Aconitate hydratase A (EC 4.2.1.3) (Iron-responsive protein-like) (RNA-binding protein) (BT_2072), Bacteroides thetaiotaomicron

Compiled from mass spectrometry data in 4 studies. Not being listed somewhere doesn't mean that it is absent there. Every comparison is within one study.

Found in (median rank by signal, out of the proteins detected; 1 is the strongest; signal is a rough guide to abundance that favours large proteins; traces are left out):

  cultured cells: no. 320 of 1900 (4 studies, 110 to 370)
  cultured cells (Bacteroides thetaiotaomicron with Agathobacter rectalis): no. 320 of 2000 (1 study)

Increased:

  whole cells of Bacteroides thetaiotaomicron VPI-5482 | BT1221 (G6PDH) deletion vs wild type | 2.7× (n=6)
  whole cells of Bacteroides thetaiotaomicron VPI-5482 | rokA (glucokinase) deletion vs wild type | 3.1× (n=5)
  whole cells of Bacteroides thetaiotaomicron VPI-5482 | rokA deletion in ppGpp0 background vs ppGpp0 alone | 3× (n=6)

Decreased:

  whole cells of Bacteroides thetaiotaomicron VPI-5482 | ppGpp0 in rokA deletion vs rokA deletion alone | 2.1× (n=5)